Title: Proteins in a plasmodesmata-enriched membrane fraction from mature Arabidopsis thaliana rosette leaves

Plasmodesmata are channels through plant cell walls, lined by plasma membrane and crossed by a strand of endoplasmic reticulum, that link the cytoplasm of neighbouring cells. To sample them, expanded rosette leaves of five-week-old Col-0 plants were ground and homogenised, and residual chloroplasts were disrupted with Triton X-100. Cell wall fragments were then washed and digested with cellulase, and the membranes released from the walls, which should include those trapped in plasmodesmal pores, were pelleted by ultracentrifugation.

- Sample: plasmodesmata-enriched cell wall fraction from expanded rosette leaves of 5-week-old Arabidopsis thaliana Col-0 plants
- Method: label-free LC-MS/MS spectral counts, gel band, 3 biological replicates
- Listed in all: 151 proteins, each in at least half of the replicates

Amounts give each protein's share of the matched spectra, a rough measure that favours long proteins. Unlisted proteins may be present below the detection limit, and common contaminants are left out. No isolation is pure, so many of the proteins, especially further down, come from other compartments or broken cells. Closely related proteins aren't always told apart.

rank	gene_name	name	amount (%)	seen_in	known_location
1	atpB	ATP synthase subunit beta, chloroplastic	7.3	3/3	plastid and chloroplast
2	AN1_LOCUS7698	Bifunctional inhibitor/plant lipid transfer protein/seed storage helical domain-containing protein	6.6	3/3	
3	PER12	Peroxidase 12	5	3/3	secreted and vacuole
4	At1g49750	At1g49750	3.3	3/3	
5	At3g20820	Leucine-rich repeat (LRR) family protein	3.2	3/3	
6	MOJ9.20	Eukaryotic aspartyl protease family protein	3	3/3	
7	RCA	Ribulose bisphosphate carboxylase/oxygenase activase, chloroplastic	2.8	3/3	plastid and chloroplast
8	PGK1	Phosphoglycerate kinase 1, chloroplastic	2.6	3/3	plastid and chloroplast
9	At1g78830	EP1-like glycoprotein 2	2.5	3/3	secreted and cell wall
10	petA	Cytochrome f	2.1	3/3	plastid and chloroplast
11	atpA	ATP synthase subunit alpha, chloroplastic	1.9	3/3	plastid and chloroplast
12	AXX17_At5g42130	Uncharacterized protein	1.8	3/3	
13	AXX17_At3g46910	Peptidase A1 domain-containing protein	1.5	3/3	
14	AN1_LOCUS15811	(thale cress) hypothetical protein	1.5	3/3	
15	OEP6	At3g63160	1.4	3/3	
16	ATPD	ATP synthase subunit delta, chloroplastic	1.4	3/3	plastid and chloroplast
17	PTAC16	Protein PLASTID TRANSCRIPTIONALLY ACTIVE 16, chloroplastic	1.4	3/3	plastid and chloroplast
18	atpF	ATP synthase subunit b, chloroplastic	1.3	3/3	plastid and chloroplast
19	VHA-A	V-type proton ATPase catalytic subunit A	1.2	3/3	vacuole
20	PSBS	Photosystem II 22 kDa protein, chloroplastic	1.2	3/3	plastid and chloroplast
21	A1	Elongation factor 1-alpha 1	1.2	3/3	cytoplasm
22	At1g33590	Leucine-rich repeat (LRR) family protein	1.1	3/3	
23	VIPP1	Membrane-associated protein VIPP1, chloroplastic	1.1	3/3	plastid and chloroplast
24	GER3	Germin-like protein subfamily 3 member 3	1.1	3/3	secreted and extracellular space
25	CLPC1	Chaperone protein ClpC1, chloroplastic	0.86	3/3	plastid and chloroplast
26	psbC	Photosystem II CP43 reaction center protein	0.84	3/3	plastid and chloroplast
27	GAPB	Glyceraldehyde-3-phosphate dehydrogenase GAPB, chloroplastic	0.76	3/3	plastid and chloroplast
28	TUBB5	Tubulin beta-5 chain	0.7	3/3	cytoplasm and cytoskeleton
29	At1g78820	EP1-like glycoprotein 1	0.69	3/3	secreted and cell wall
30	psbE	Cytochrome b559 subunit alpha	0.68	3/3	plastid and chloroplast
31	GAPC2	Glyceraldehyde-3-phosphate dehydrogenase GAPC2, cytosolic	0.68	3/3	cytoplasm and nucleus
32	ATPC1	ATP synthase gamma chain 1, chloroplastic	0.67	3/3	plastid and chloroplast
33	AXX17_At3g08170	(thale cress) hypothetical protein	0.63	3/3	
34	At3g07320	glucan endo-1,3-beta-D-glucosidase	0.61	3/3	
35	rbcL	Ribulose bisphosphate carboxylase large chain	0.59	2/3	plastid and chloroplast
36	LHCB4.1	Chlorophyll a-b binding protein CP29.1, chloroplastic	0.59	3/3	plastid and chloroplast
37	GAPA2	Glyceraldehyde-3-phosphate dehydrogenase GAPA2, chloroplastic	0.59	3/3	plastid and chloroplast
38	FTSH2	ATP-dependent zinc metalloprotease FTSH 2, chloroplastic	0.57	3/3	plastid and chloroplast
39	PDE334	AT4g32260/F10M6_100	0.55	3/3	
40	LRX5	Leucine-rich repeat extensin-like protein 5	0.55	3/3	secreted and cell wall
41	RBG7	Glycine-rich RNA-binding protein 7	0.55	3/3	cytoplasm and nucleus
42	PSAN	Photosystem I reaction center subunit N, chloroplastic	0.53	3/3	plastid and chloroplast
43	At4g21280	16 kDa subunit of oxygen evolving system of photosystem II	0.51	3/3	
44	MMI9.18	Plant invertase/pectin methylesterase inhibitor superfamily protein	0.51	3/3	
45	LHCA3	Photosystem I chlorophyll a/b-binding protein 3-1, chloroplastic	0.49	2/3	plastid and chloroplast
46	RPS15A	Small ribosomal subunit protein uS19u	0.48	3/3	cytoplasm
47	At1g07660	Histone H4	0.48	3/3	nucleus and chromosome
48	LRX3	Leucine-rich repeat extensin-like protein 3	0.46	3/3	secreted and cell wall
49	SBT3.13	Subtilisin-like protease SBT3.13	0.46	3/3	secreted
50	TUFA	Elongation factor Tu, chloroplastic	0.46	3/3	plastid and chloroplast
51	At5g27670	Probable histone H2A.5	0.45	3/3	nucleus and chromosome
52	At5g12940	Uncharacterized protein At5g12940	0.44	2/3	
53	PGIP2	Polygalacturonase inhibitor 2	0.43	2/3	secreted and cell wall
54	ACA1	Alpha carbonic anhydrase 1, chloroplastic	0.42	3/3	plastid and chloroplast
55	CPN60A1	Chaperonin 60 subunit alpha 1, chloroplastic	0.41	2/3	plastid and chloroplast
56	RBCS-1A	Ribulose bisphosphate carboxylase small subunit 1A, chloroplastic	0.41	3/3	plastid and chloroplast
57	ESM1	GDSL esterase/lipase ESM1	0.39	2/3	secreted
58	LHCA4	Chlorophyll a-b binding protein 4, chloroplastic	0.38	3/3	plastid and chloroplast
59	MS1	5-methyltetrahydropteroyltriglutamate--homocysteine methyltransferase 1	0.38	3/3	cytoplasm and cytosol
60	FTSH5	ATP-dependent zinc metalloprotease FTSH 5, chloroplastic	0.38	2/3	plastid and chloroplast
61	At1g33600	Leucine-rich repeat (LRR) family protein	0.38	2/3	
62	At5g22880	Histone H2B.10	0.37	3/3	nucleus and chromosome
63	AED3	Aspartyl protease AED3	0.35	3/3	secreted and extracellular space
64	RPS13B	Small ribosomal subunit protein uS15y	0.35	3/3	
65	PSAE1	Photosystem I reaction center subunit IV A, chloroplastic	0.35	3/3	plastid and chloroplast
66	DRP2B	Dynamin-2B	0.35	3/3	cytoplasm and cytoskeleton
67	AXX17_At1g30020	GDSL esterase/lipase At1g29670	0.34	3/3	
68	At2g45180	At2g45180	0.34	3/3	
69	petC	Cytochrome b6-f complex iron-sulfur subunit, chloroplastic	0.33	2/3	plastid and chloroplast
70	At3g47520	Malate dehydrogenase, chloroplastic	0.32	3/3	plastid and chloroplast
71	RPP0B	Large ribosomal subunit protein uL10y	0.31	3/3	
72	RPL1	Large ribosomal subunit protein uL1c	0.3	2/3	plastid and chloroplast
73	LHCB5	Chlorophyll a-b binding protein CP26, chloroplastic	0.3	2/3	plastid and chloroplast
74	PMDH2	Malate dehydrogenase 2, peroxisomal	0.3	2/3	peroxisome
75	At1g29670	GDSL esterase/lipase At1g29670	0.3	3/3	secreted
76	RPL12B	Large ribosomal subunit protein uL11y	0.29	2/3	
77	STR4	Rhodanese-like domain-containing protein 4, chloroplastic	0.28	3/3	plastid and chloroplast
78	At2g33210	Chaperonin CPN60-like 1, mitochondrial	0.27	3/3	mitochondrion
79	PSBQ2	Oxygen-evolving enhancer protein 3-2, chloroplastic	0.27	3/3	plastid and chloroplast
80	RPL5	Large ribosomal subunit protein uL5c	0.27	3/3	plastid and chloroplast
81	RBG8	Glycine-rich RNA-binding protein 8	0.27	3/3	cytoplasm and nucleus
82	RPS25B	Small ribosomal subunit protein eS25y	0.27	3/3	
83	FBA1	Fructose-bisphosphate aldolase 1, chloroplastic	0.27	3/3	plastid and chloroplast
84	EIF4A1	Eukaryotic initiation factor 4A-1	0.27	3/3	cytoplasm
85	GLO1	Glycolate oxidase 1	0.27	2/3	peroxisome
86	LTP1	Non-specific lipid-transfer protein 1	0.26	3/3	secreted and cell wall
87	At5g42100	Glucan endo-1,3-beta-glucosidase 10	0.26	2/3	cell membrane and cell junction
88	At4g00165	Putative lipid-binding protein At4g00165	0.24	3/3	secreted
89	At4g28780	GDSL esterase/lipase At4g28780	0.24	3/3	secreted
90	DGR2	Protein DUF642 L-GALACTONO-1,4-LACTONE-RESPONSIVE GENE 2	0.24	3/3	secreted and cell wall
91	RPL9	Large ribosomal subunit protein bL9c	0.24	3/3	plastid and chloroplast
92	At5g13450	ATP synthase subunit O, mitochondrial	0.24	3/3	mitochondrion
93	CRK9	Putative cysteine-rich receptor-like protein kinase 9	0.24	3/3	secreted
94	AN1_LOCUS6637	DNA/RNA-binding protein Alba-like domain-containing protein	0.23	3/3	
95	PSAL	Photosystem I reaction center subunit XI, chloroplastic	0.23	3/3	plastid and chloroplast
96	rpl16	Large ribosomal subunit protein uL16c	0.23	2/3	plastid and chloroplast
97	At1g48610	Putative DNA-binding protein At1g48610	0.23	2/3	nucleus
98	RPS6A	Small ribosomal subunit protein eS6z	0.23	2/3	
99	TUBA2	Tubulin alpha-2 chain	0.22	2/3	cytoplasm and cytoskeleton
100	LHB1B1	Chlorophyll a-b binding protein, chloroplastic	0.22	2/3	
101	AAC1	ADP,ATP carrier protein 1, mitochondrial	0.22	2/3	mitochondrion
102	At1g70730	Probable phosphoglucomutase, cytoplasmic 2	0.22	2/3	cytoplasm
103	At5g16590	Probable inactive receptor kinase At5g16590	0.21	3/3	cell membrane
104	TGG1	Myrosinase 1	0.2	3/3	vacuole
105	PSBP1	Oxygen-evolving enhancer protein 2-1, chloroplastic	0.2	3/3	plastid and chloroplast
106	HSP70-18	Heat shock 70 kDa protein 18	0.2	3/3	
107	PAP3	Probable plastid-lipid-associated protein 3, chloroplastic	0.2	3/3	plastid and chloroplast
108	GLN2	Glutamine synthetase, chloroplastic/mitochondrial	0.19	2/3	plastid and chloroplast
109	LOX2	Lipoxygenase 2, chloroplastic	0.19	2/3	plastid and chloroplast
110	THF1	Protein THYLAKOID FORMATION 1, chloroplastic	0.18	2/3	plastid and chloroplast
111	GGAT1	Glutamate--glyoxylate aminotransferase 1	0.18	2/3	peroxisome
112	APG	GDSL esterase/lipase APG	0.18	2/3	secreted
113	CHLI1	Magnesium-chelatase subunit ChlI-1, chloroplastic	0.18	2/3	plastid and chloroplast
114	AT9943_LOCUS7852	(thale cress) hypothetical protein	0.18	2/3	
115	At1g56190	Phosphoglycerate kinase 2, chloroplastic	0.18	2/3	plastid and chloroplast
116	PSAF	Photosystem I reaction center subunit III, chloroplastic	0.17	2/3	plastid and chloroplast
117	PORB	Protochlorophyllide reductase B, chloroplastic	0.17	2/3	plastid and chloroplast
118	MPPalpha1	Probable mitochondrial-processing peptidase subunit alpha-1, mitochondrial	0.17	2/3	mitochondrion
119	At1g10850	Protein kinase domain-containing protein	0.17	3/3	
120	RPS18A	Small ribosomal subunit protein uS13z/uS13y/uS13x	0.16	2/3	cytoplasm
121	rps5	Small ribosomal subunit protein uS5c	0.15	2/3	plastid and chloroplast
122	rps7-A	Small ribosomal subunit protein uS7cz/uS7cy	0.15	2/3	plastid and chloroplast
123	KAS1	3-oxoacyl-[acyl-carrier-protein] synthase I, chloroplastic	0.15	2/3	plastid and chloroplast
124	atpE	ATP synthase epsilon chain, chloroplastic	0.15	2/3	plastid and chloroplast
125	TUBB4	Tubulin beta-4 chain	0.15	2/3	cytoplasm and cytoskeleton
126	RPL28A	Large ribosomal subunit protein eL28z	0.15	2/3	cytoplasm and nucleus
127	PHS2	Alpha-glucan phosphorylase 2, cytosolic	0.15	2/3	cytoplasm
128	AN1_LOCUS1714	Chlorophyll a-b binding protein, chloroplastic	0.15	2/3	
129	RPS3AA	Small ribosomal subunit protein eS1z	0.15	2/3	cytoplasm
130	CURT1A	Protein CURVATURE THYLAKOID 1A, chloroplastic	0.14	2/3	plastid and chloroplast
131	OSCA3.1	Hyperosmolality-gated Ca2+ permeable channel 3.1	0.14	2/3	membrane
132	GDCST	Aminomethyltransferase, mitochondrial	0.14	2/3	mitochondrion
133	At3g28290	UPF0496 protein At3g28290	0.14	2/3	membrane
134	RPS13	Small ribosomal subunit protein uS13c	0.14	2/3	plastid and chloroplast
135	TL29	Thylakoid lumenal 29 kDa protein, chloroplastic	0.14	2/3	plastid and chloroplast
136	LHCA1	Chlorophyll a-b binding protein 6, chloroplastic	0.14	2/3	plastid and chloroplast
137	LHCB4.2	Chlorophyll a-b binding protein CP29.2, chloroplastic	0.12	2/3	plastid and chloroplast
138	RPS10B	Small ribosomal subunit protein eS10y	0.12	2/3	cytoplasm
139	SHM4	Serine hydroxymethyltransferase 4	0.12	2/3	cytoplasm
140	RPL28C	Large ribosomal subunit protein eL28y	0.12	2/3	
141	ACT7	Actin-7	0.11	2/3	cytoplasm and cytoskeleton
142	AXX17_At1g17890	(thale cress) hypothetical protein	0.11	2/3	
143	BGLC1	Glycosyl hydrolase family protein	0.11	2/3	
144	PSBO1	Oxygen-evolving enhancer protein 1-1, chloroplastic	0.11	2/3	plastid and chloroplast
145	At3g58610	Ketol-acid reductoisomerase, chloroplastic	0.11	2/3	plastid and chloroplast
146	RPL18C	Large ribosomal subunit protein eL18x	0.11	2/3	
147	At3g47070	Uncharacterized protein At3g47070	0.11	2/3	
148	BCA4	Beta carbonic anhydrase 4	0.11	2/3	cell membrane
149	At1g02335	Germin-like protein subfamily 2 member 2	0.11	2/3	secreted and extracellular space
150	LEC	Lectin-like protein LEC	0.11	2/3	secreted and extracellular space
151	PER30	Peroxidase 30	0.11	2/3	secreted

Cell wall and apoplastic proteins rank high, including peroxidase 12, a lipid transfer protein, EP1-like glycoproteins, leucine-rich repeat extensins and a β-1,3-glucanase (At3g07320). β-1,3-glucanases are a family the study proposes as conserved plasmodesmal components. The fraction is crude: chloroplast ATP synthase subunits, cytochrome f, Rubisco activase and photosystem proteins are prominent, so many abundant rows reflect carryover rather than plasmodesmal residents.